# Skic2, SKI2 subunit of superkiller complex in Rattus norvegicus

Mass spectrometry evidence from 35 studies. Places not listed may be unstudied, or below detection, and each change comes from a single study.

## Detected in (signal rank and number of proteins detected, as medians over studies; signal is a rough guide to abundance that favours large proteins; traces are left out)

PC12 cells; rank 400 of 3900 (1 study)
prostate; rank 680 of 3900 (1 study)
spinal cord; rank 1000 of 6700 (2 studies, 880 to 1200)
frontal cortex; rank 1200 of 6700 (1 study)
testis; rank 1400 of 5600 (1 study)
submandibular gland; rank 1400 of 4700 (1 study)
skeletal muscle; rank 1300 of 3400 (1 study)
lung; rank 2200 of 7600 (2 studies, 1600 to 2700)
cardiac fibroblasts; rank 1400 of 2800 (1 study)
INS-1 cells; rank 1800 of 5000 (1 study)
cultured neuronal cells; rank 2100 of 6300 (1 study)
INS-1E cells; rank 2200 of 6300 (2 studies, 1700 to 2700)
cerebellar white matter; rank 2000 of 4900 (1 study)
kidney; rank 2600 of 7300 (3 studies, 1900 to 2800)
hippocampus; rank 2300 of 5200 (6 studies, 1800 to 3000)
RCS cells; rank 1800 of 3400 (1 study)
NR8383 cells; rank 2500 of 6000 (1 study)
liver; rank 2000 of 3700 (5 studies, 920 to 2700)
cardiomyocytes; rank 1800 of 3000 (1 study)
cerebellum molecular layer; rank 2500 of 5100 (1 study)
trigeminal ganglion; rank 2700 of 4800 (1 study)
astrocytes; rank 2400 of 3700 (1 study)
kidney tubules; rank 3300 of 5900 (1 study)
heart; rank 3000 of 4600 (3 studies, 1200 to 3200)
bone marrow mesenchymal stromal cells; rank 3700 of 7300 (1 study)
cortical neurons; rank 3100 of 4700 (1 study)
glomerulus; rank 3600 of 6200 (1 study)

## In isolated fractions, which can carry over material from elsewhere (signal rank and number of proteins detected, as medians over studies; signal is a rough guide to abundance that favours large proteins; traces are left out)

frontal cortex, synaptosomes; rank 1400 of 6700 (1 study)
INS-1E cells, cytoplasm; rank 1700 of 6800 (1 study)
INS-1E cells, membranes; rank 2700 of 9300 (1 study)

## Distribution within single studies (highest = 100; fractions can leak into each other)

fractions of INS-1E cells: cytoplasm 100, whole 55, membranes 50, nucleus 17

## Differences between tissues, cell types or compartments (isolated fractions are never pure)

cardiac fibroblasts vs cardiomyocytes [Rattus norvegicus]: 1.8x higher (n=3)
nucleus vs total lysate [Rattus norvegicus INS-1E cells]: 3.3x lower (n=3)
leg muscle vs kidney [Rattus norvegicus]: 1.6x higher (n=4)